# Pseudomonas aeruginosa thiC – Phosphomethylpyrimidine synthase [Q9HUJ2]

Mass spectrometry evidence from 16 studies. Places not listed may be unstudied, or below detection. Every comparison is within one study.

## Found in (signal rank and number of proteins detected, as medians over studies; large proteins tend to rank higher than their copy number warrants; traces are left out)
  cultured cells | no. 1100 of 2800 (13 studies, middle half 690 to 1700)
  cultured cells (Pseudomonas aeruginosa with Pseudomonas phage WCHPA-P1) | no. 1600 of 3400 (1 study)
  cultured cells (Pseudomonas aeruginosa with Pseudomonas phage phiKZ) | no. 1700 of 3000 (2 studies, 1300 to 2000)

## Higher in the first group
  Pseudomonas aeruginosa UCBPP-PA14 cells in MOPS minimal medium; transition to carbon starvation (immediately after switch) vs 48 h nitrogen starvation: 5.9× (n=4)
  Pseudomonas aeruginosa UCBPP-PA14 cells in MOPS minimal medium; nutrient-replete growth vs 48 h nitrogen starvation: 90× (n=4)
  Pseudomonas aeruginosa PA14 liquid cultures; 3 h vs 1 h of growth: 1.5× (n=4)

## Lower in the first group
  Pseudomonas aeruginosa clinical isolate LESB58 grown in cation-adjusted Mueller-Hinton broth; hydrogen peroxide (2 h) vs untreated 2 h control: 1.8× (n=4)
  Pseudomonas aeruginosa clinical isolate LESB58 grown in cation-adjusted Mueller-Hinton broth; carbenicillin (4 h) vs untreated 4 h control: 2.3× (n=4)